Saccharomyces cerevisiae MIA40, Mitochondrial intermembrane space import and assembly protein 40

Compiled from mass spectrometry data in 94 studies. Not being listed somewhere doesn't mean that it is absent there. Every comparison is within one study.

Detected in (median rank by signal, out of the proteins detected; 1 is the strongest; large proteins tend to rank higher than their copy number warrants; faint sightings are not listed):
- yeast bread (Triticum aestivum with Saccharomyces cerevisiae): no. 280 of 1400 (1 study)
- colonies: no. 560 of 2500 (1 study)
- meiotic cells: no. 820 of 2600 (1 study)
- cultured cells: no. 1100 of 3000 (76 studies, middle half 660 to 1500)

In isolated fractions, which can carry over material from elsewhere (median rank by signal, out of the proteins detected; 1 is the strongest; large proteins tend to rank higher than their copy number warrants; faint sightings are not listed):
- cultured cells, carbonate-washed membranes: no. 230 of 2900 (1 study)
- cultured cells, nucleus: no. 320 of 3400 (1 study)
- cultured cells, crude membranes: no. 340 of 3500 (1 study)
- cultured cells, mitochondria: no. 350 of 2800 (5 studies, 160 to 630)
- cultured cells, 3,000 g pellet: no. 410 of 3900 (1 study)
- cultured cells, vacuoles: no. 350 of 2100 (1 study)
- cultured cells, 1,000 g pellet: no. 510 of 3900 (1 study)
- cultured cells, soluble fraction: no. 370 of 1800 (1 study)
- cultured cells, ER membranes, Rtn1 immunoisolation: no. 470 of 1600 (1 study)
- cultured cells, 6,000 g pellet: no. 880 of 4000 (1 study)
- cultured cells, insoluble fraction: no. 900 of 3200 (1 study)

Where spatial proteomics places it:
- mitochondrion: yeast cells

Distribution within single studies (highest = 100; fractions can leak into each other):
- fractions of cultured cells: 3,000 g pellet 100, 1,000 g pellet 78, 6,000 g pellet 32, 12,000 g pellet 1

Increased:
- GAL-Mia40 overexpression vs wild-type Mia40, both expressing Q97-GFP for 4.5 h, in NP-40-soluble fraction of Saccharomyces cerevisiae cells: 6.4x (n=3)
- ethanol vs glucose as carbon source, wild type, in Saccharomyces cerevisiae cells: 2.2x (n=4)
- prior heat shock vs no heat shock, 1 h glucose starvation, in haploid Saccharomyces cerevisiae cells grown in SCD medium: 1.5x (n=4)
- prior heat shock vs no heat shock, 20 h glucose starvation, in haploid Saccharomyces cerevisiae cells grown in SCD medium: 2.3x (n=4)

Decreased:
- ups1Δ vs wild type, in Saccharomyces cerevisiae cells grown in synthetic complete glucose medium: 1.7x (n=4)
- 2 h recovery vs YPE growth, wild type, in Saccharomyces cerevisiae cells: 2x (n=3)

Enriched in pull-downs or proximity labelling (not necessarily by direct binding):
- Mic60-PA pull-down vs untagged wild-type control, in Protein A affinity purifications from Saccharomyces cerevisiae mitochondria: 3.2x (n=4)
- intermembrane space APEX vs no APEX, wild type, in streptavidin pull-downs of biotinylated proteins from isolated mitochondria of Saccharomyces cerevisiae: 7.2x (n=4)
- Aim11-HA pull-down vs empty vector, in anti-HA immunoprecipitates from isolated mitochondria of Saccharomyces cerevisiae: quantified only in Aim11-HA (n=2)

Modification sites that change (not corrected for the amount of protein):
- S103 phosphorylation (P36046): nitrogen starvation vs exponential growth, wild type, in Saccharomyces cerevisiae wild-type cells grown in synthetic dextrose complete medium: 2.4x lower (n=6)
- S114 phosphorylation (P36046): nitrogen starvation vs exponential growth, wild type, in Saccharomyces cerevisiae wild-type cells grown in synthetic dextrose complete medium: 2x lower (n=6)
- S245 phosphorylation (P36046): nitrogen starvation vs exponential growth, wild type, in Saccharomyces cerevisiae wild-type cells grown in synthetic dextrose complete medium: 1.6x lower (n=6)
- S257 phosphorylation (P36046): nitrogen starvation vs exponential growth, wild type, in Saccharomyces cerevisiae wild-type cells grown in synthetic dextrose complete medium: 1.6x lower (n=6)
- S356 phosphorylation (P36046): nitrogen starvation vs exponential growth, wild type, in Saccharomyces cerevisiae wild-type cells grown in synthetic dextrose complete medium: 1.6x lower (n=6)
- S372 phosphorylation (P36046): nitrogen starvation vs exponential growth, wild type, in Saccharomyces cerevisiae wild-type cells grown in synthetic dextrose complete medium: 2.1x lower (n=6)